## Signal recognition particle 9 kDa protein (ZK512.4), Caenorhabditis elegans [P34642]

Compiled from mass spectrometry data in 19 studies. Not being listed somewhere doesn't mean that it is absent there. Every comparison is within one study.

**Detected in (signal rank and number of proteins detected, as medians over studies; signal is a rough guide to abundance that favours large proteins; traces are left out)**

whole body | #1500 of 5100 (5 studies, 1300 to 2600)
adult worm | #1000 of 2100 (1 study)
embryo | #1200 of 1900 (1 study)
whole organism | #1900 of 4100 (4 studies, 1400 to 3000)
gonad | #1700 of 2500 (1 study)
larva | #2000 of 3300 (1 study)
dauer larva | #2100 of 3100 (1 study)
whole animal | #2700 of 4700 (2 studies, 1900 to 3500)
L4 larva | #3100 of 6000 (1 study)
young adult | #3300 of 5200 (2 studies, 2800 to 3700)

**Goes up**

soluble fraction of lysate from non-synchronized hsp-17 deletion Caenorhabditis elegans heated at 37 °C; added Sip1 vs no added chaperone: 1.7x (n=4)

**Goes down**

whole adult C. elegans worms; day 5 vs day 1 of adulthood, wild type: 2.1x (n=4)
whole adult C. elegans worms; day 15 vs day 1 of adulthood, wild type: 1.7x (n=4)
whole adult C. elegans worms; daf-2(e1370) vs wild type, both at day 15 of adulthood: 1.7x (n=4)
whole adult Caenorhabditis elegans worms fed E. coli HT115; adult day 12 vs adult day 2, both control RNAi: 1.7x (n=5)
whole wild-type Caenorhabditis elegans worms grown on E. coli; metformin (100 mM) vs untreated, in wild-type worms: 1.5x (n=3)